== PA 16:0_18:1 ==

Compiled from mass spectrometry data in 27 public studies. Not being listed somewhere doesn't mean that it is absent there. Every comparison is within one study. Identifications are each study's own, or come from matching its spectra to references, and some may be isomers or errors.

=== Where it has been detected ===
  liver (Mus musculus) [5 studies]
  brain (Mus musculus) [2 studies]
  medulla (Mus musculus) [2 studies]
  midbrain (Mus musculus) [2 studies]
  pons (Mus musculus) [2 studies]
  thalamus (Mus musculus) [2 studies]
  edible part (Allium cepa) [1 study]
  edible part (Beta vulgaris) [1 study]
  edible part (Capsicum annuum) [1 study]
  edible part (Cicer arietinum) [1 study]
  edible part (Daucus carota) [1 study]
  edible part (Fragaria x ananassa) [1 study]
  edible part (Glycine max) [1 study]
  latex (Hevea brasiliensis) [1 study]
  latex (Hevea guianensis) [1 study]
  latex (Hevea pauciflora) [1 study]
  latex (Hevea spruceana) [1 study]
  tongue (Homo sapiens) [1 study]
  A375 cells (Homo sapiens) [1 study]
  A549 cells (Homo sapiens) [1 study]
  A549 cells (Homo sapiens with Rickettsia parkeri) [1 study]
  hippocampus (Homo sapiens) [1 study]
  MIA PaCa-2 cells (Homo sapiens) [1 study]
  iPSC-derived microglia (Homo sapiens) [1 study]
  HAP1 cells (Homo sapiens) [1 study]
  HEK293 cells (Homo sapiens) [1 study]
  RCC4 cells (Homo sapiens) [1 study]
  microglia (Homo sapiens) [1 study]
  cerebral cortex (Mus musculus) [1 study]
  cerebellum (Mus musculus) [1 study]
  hippocampus (Mus musculus) [1 study]
  hypothalamus (Mus musculus) [1 study]
  olfactory bulb (Mus musculus) [1 study]
  basal ganglia (Mus musculus) [1 study]
  retina (Mus musculus) [1 study]
  adipose tissue (Mus musculus) [1 study]
  liver tumor (Mus musculus) [1 study]
  microglia (Mus musculus) [1 study]
  cerebrum (Mus musculus) [1 study]
  spinal cord (Mus musculus) [1 study]
  bone marrow-derived macrophages (Mus musculus) [1 study]
  cortex (Mus musculus) [1 study]
  edible part (Phaseolus vulgaris) [1 study]
  edible part (Solanum lycopersicum) [1 study]
  edible part (Solanum tuberosum) [1 study]
  edible part (Spinacia oleracea) [1 study]
  edible part (Zea mays) [1 study]

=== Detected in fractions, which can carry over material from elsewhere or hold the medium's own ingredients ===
  skeletal muscle, mitochondria (Mus musculus) [1 study]

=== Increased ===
  cerebellum of male and female C57BL/6NCrl mice; 16 weeks vs 3 weeks old: 3.1x (n=16)

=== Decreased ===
  human A375 melanoma cells; vemurafenib-resistant vs parental: 3x (n=4)
  cerebrum of adult CST fl/fl mice; sulfatide deficiency vs control: 1.8x (n=6)

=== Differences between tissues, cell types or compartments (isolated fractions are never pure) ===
  Mus musculus; cerebellum vs cerebral cortex, both 16 weeks old: 3.1x higher (n=16)